== Effect of T cell-specific HDAC1 deletion on mouse classical Th2 cells ==

CD4+ T cells were taken from wild-type mice and from mice with a T cell-specific deletion of histone deacetylase 1 (HDAC1). Naive cells were activated with anti-CD3 and anti-CD28 and polarised for about three days under classical Th2 conditions (IL-4, IL-2, IFN-γ and TGF-β blockade). HDAC1 removes acetyl groups from histones and is a catalytic core of the NuRD, Sin3 and CoREST co-repressor complexes, so its loss can derepress genes and destabilise partner proteins.

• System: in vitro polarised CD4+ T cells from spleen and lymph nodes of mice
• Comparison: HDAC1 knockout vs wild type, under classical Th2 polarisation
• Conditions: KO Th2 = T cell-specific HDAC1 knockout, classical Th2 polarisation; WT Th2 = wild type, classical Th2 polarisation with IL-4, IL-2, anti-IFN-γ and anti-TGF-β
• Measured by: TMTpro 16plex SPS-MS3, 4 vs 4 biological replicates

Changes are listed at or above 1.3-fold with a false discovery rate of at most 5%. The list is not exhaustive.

Of 7247 proteins compared, 102 were higher and 70 lower in “KO Th2” than in “WT Th2”.

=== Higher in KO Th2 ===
• Hdc; 5.7×
• Vdr; 4×
• Rab11fip5; 3.7×
• Arhgef40; 3.3×
• Crabp2; 2.9×
• Lgals7; 2.6×
• Vat1; 2.6×
• Sema4c; 2.5×
• Crip1; 2.5×
• Nes; 2.5×
• Stom; 2.4×
• Klhl3; 2.4×
• Pdcd1lg2; 2.4×
• Tmed1; 2.3×
• Ckb; 2.3×
• Homer3; 2.2×
• Gprasp1; 2.2×
• Eno3; 2.2×
• Tnfsf10; 2.2×
• Emilin1; 2.1×
• Akr1c13; 2.1×
• Nt5dc2; 2.1×
• Trim16; 2×
• Syngr2; 1.9×
• Gsn; 1.9×
• Irf2; 1.9×
• Bcam; 1.9×
• Cand2; 1.9×
• Cask; 1.9×
• Ptms; 1.9×
• Clip2; 1.9×
• Ckap4; 1.8×
• Akr1c12; 1.8×
• Hmgn3; 1.7×
• Ift22; 1.7×
• Nol4l; 1.7×
• Phldb1; 1.6×
• Slc25a10; 1.6×
• Glb1; 1.6×
• Pkn3; 1.6×
• Tfeb; 1.6×
• Plxnd1; 1.6×
• Limk1; 1.5×
• Tpm2; 1.5×
• Itm2c; 1.5×
• Fut11; 1.5×
• Ptgr1; 1.5×
• Cpne3; 1.5×
• Gabarapl2; 1.5×
• Plaat3; 1.5×
• Atp1b1; 1.5×
• Rtn3; 1.5×
• Taldo1; 1.5×
• Cltb; 1.5×
• Zyx; 1.5×
• Rufy3; 1.5×
• Hdac2; 1.5×
• Ass1; 1.5×
• Rala; 1.4×
• Cul7; 1.4×
• Map2k3; 1.4×
• Cep41; 1.4×
• Csrp2; 1.4×
• Ak3; 1.4×
• Kif7; 1.4×
• Inf2; 1.4×
• Tnks1bp1; 1.4×
• Plekhf1; 1.4×
• Aamp; 1.4×
• Iqcb1; 1.4×
• Dcaf7; 1.4×
• Tmppe; 1.4×
• Odf2; 1.4×
• Cat; 1.4×
• Myo1c; 1.4×
• Hvcn1; 1.4×
• Atg4d; 1.4×
• Arhgap5; 1.4×
• Pdxdc1; 1.4×
• Cd99l2; 1.4×
• Agfg2; 1.4×
• Spata24; 1.4×
• Fuca2; 1.4×
• Elmo2; 1.4×
• Urod; 1.4×
• Bcorl1; 1.4×
• H2bc14; 1.4×
• Inpp5b; 1.4×
• Aldh2; 1.3×
• Txndc5; 1.3×
• Sec14l1; 1.3×
• Nf1; 1.3×
• Rsu1; 1.3×
• Sec11c; 1.3×
• Acads; 1.3×
• Pak4; 1.3×
• Atox1; 1.3×
• B3gat3; 1.3×
• Cyb5r3; 1.3×
• Fam20b; 1.3×
• Trim3; 1.3×
• Ssbp3; 1.3×

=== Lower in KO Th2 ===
• Hdac1; 5.1×
• Mta2; 2.3×
• Lancl3; 2.1×
• Mta1; 2.1×
• Rgs1; 2.1×
• Cenpv; 2×
• Scpep1; 2×
• Mta3; 2×
• Cd69; 1.9×
• Mbd3; 1.9×
• Brms1; 1.9×
• Prkar2a; 1.8×
• Jak3; 1.8×
• Gatad2b; 1.8×
• Ptpn5; 1.8×
• Slc16a10; 1.7×
• Dnttip1; 1.7×
• Evi2b; 1.7×
• Bacc1; 1.6×
• Hnrnpdl; 1.6×
• Nme4; 1.6×
• Cpne2; 1.6×
• Suds3; 1.6×
• Trerf1; 1.6×
• Syce2; 1.6×
• Arid4a; 1.6×
• Znf296; 1.6×
• Mideas; 1.6×
• Gng2; 1.5×
• Nenf; 1.5×
• Q9CRW3 (UPF0538 protein C2orf76 homolog); 1.5×
• Tpk1; 1.5×
• Sap130; 1.5×
• Bag4; 1.5×
• Dhx34; 1.5×
• Dip2c; 1.5×
• Bcl7a; 1.5×
• Bcdin3d; 1.5×
• Parn; 1.5×
• Sap30; 1.5×
• Znf512b; 1.5×
• Mtrr; 1.5×
• Kctd18; 1.5×
• Coq7; 1.5×
• Gss; 1.4×
• Mrpl27; 1.4×
• Sin3a; 1.4×
• Rps19; 1.4×
• Tsen54; 1.4×
• Slc16a1; 1.4×
• Rbbp4; 1.4×
• Tbl1xr1; 1.4×
• Nfkbil1; 1.4×
• Bcap29; 1.4×
• Msra; 1.4×
• Ddx59; 1.4×
• Ubash3a; 1.4×
• Ndst1; 1.4×
• Ercc6l2; 1.4×
• Cdk2ap1/Cdk2ap2; 1.3×
• Txnrd2; 1.3×
• Ifrd2; 1.3×
• Thumpd2; 1.3×
• Cdk6; 1.3×
• Psma2; 1.3×
• Fsaf1; 1.3×
• Abcb8; 1.3×
• Oxnad1; 1.3×
• Suclg2; 1.3×
• Zfat; 1.3×

Besides HDAC1 itself, several NuRD subunits are lower, including MTA1, MTA2, MTA3, MBD3 and GATAD2B. Components of Sin3-type complexes (SUDS3, ARID4A, BRMS1) fall too, as expected when partner proteins lose their catalytic core. Many of the proteins that rise are unusual for T cells, such as CRABP2, galectin-7, creatine kinase B, nestin and beta-enolase, which points to derepression of normally silenced genes.